Uncharacterized aminotransferase YhxA (yhxA), Bacillus subtilis

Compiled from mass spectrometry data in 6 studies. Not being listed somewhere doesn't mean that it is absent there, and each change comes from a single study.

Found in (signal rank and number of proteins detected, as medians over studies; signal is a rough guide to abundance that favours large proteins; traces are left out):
pellicle biofilm; rank 530 of 2500 (1 study)
cultured cells; rank 780 of 1700 (4 studies, 310 to 920)

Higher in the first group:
Bacillus subtilis PY79 wild-type cells | 3% ethanol (60 min) vs untreated | 13× (n=3)
Bacillus subtilis PY79 cells with clean deletion of rsbRA-rsbS and all other stressosome components | 3% ethanol (60 min) vs untreated, in stressosome deletion strain | 7.1× (n=3)
Bacillus subtilis PY79 cells with stop codons in rsbRA and rsbS and deletion of other stressosome components | 3% ethanol (60 min) vs untreated, in rsbRA/rsbS stop-codon strain | 4.7× (n=3)
Bacillus subtilis cultures grown in LB medium at 37 °C | 60 min at 54 °C vs before heat shock, wild type | 2.7× (n=3)
Bacillus subtilis 168 cells grown in LB | transition phase vs late exponential phase, wild type | 5.3× (n=4)
Bacillus subtilis 168 cells grown in LB | transition phase vs late exponential phase, ymcA deletion | 3.4× (n=4)
Bacillus subtilis 168 cells grown in LB | transition phase vs late exponential phase, (p)ppGpp0 mutant | 3.9× (n=4)
pellicle biofilm of Bacillus subtilis NCIB 3610 | 20 h vs 8 h of biofilm growth | 2.2× (n=3)
pellicle biofilm of Bacillus subtilis NCIB 3610 | 32 h vs 8 h of biofilm growth | 1.7× (n=3)